Defensin-like protein 1 (PDF2.3), Arabidopsis thaliana

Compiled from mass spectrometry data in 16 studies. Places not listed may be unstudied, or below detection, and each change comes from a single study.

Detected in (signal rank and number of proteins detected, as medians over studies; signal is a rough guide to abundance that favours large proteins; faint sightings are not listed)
- cultured cells  no. 330 of 3100 (2 studies, 220 to 450)
- leaf  no. 1700 of 3200 (3 studies, 1400 to 2200)
- root  no. 2500 of 5700 (6 studies, 1600 to 5500)
- seed  no. 3200 of 7800 (1 study)

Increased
- Arabidopsis thaliana cell suspension cultures; light-grown vs dark-grown: 5.5-fold (n=4)
- Arabidopsis thaliana Col-0 plants; carbon starvation vs control with carbon: 3.3-fold (n=4)
- Arabidopsis thaliana Col-0 plants; nitrogen starvation vs control with nitrogen: 2.2-fold (n=4)
- Arabidopsis thaliana plants; carbon starvation vs control with carbon, in atg5 knockout: 1.9-fold (n=4)
- Arabidopsis thaliana plants; nitrogen starvation vs control with nitrogen, in atg7 knockout: 1.9-fold (n=4)
- Arabidopsis thaliana plants; carbon starvation vs control with carbon, in atg8 nine-gene mutant: 2.7-fold (n=4)

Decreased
- Arabidopsis thaliana suspension cell cultures; phosphate vs phosphate-starved: 2-fold (n=4)
- Arabidopsis thaliana suspension cell cultures; phosphite vs phosphate-starved: 1.8-fold (n=4)
- roots of 11-day-old Arabidopsis thaliana seedlings; 10 mM KNO3 vs 1 mM KNO3, in anac mutant: 2.3-fold (n=3)
- 8-day-old dark-grown seedlings of Arabidopsis thaliana; lon1-1 mutant vs wild type Col-0: 1.8-fold (n=3)
- whole Arabidopsis thaliana plants; var1-1 mutant vs wild type, under cold stress at 12 °C: 1.8-fold (n=3)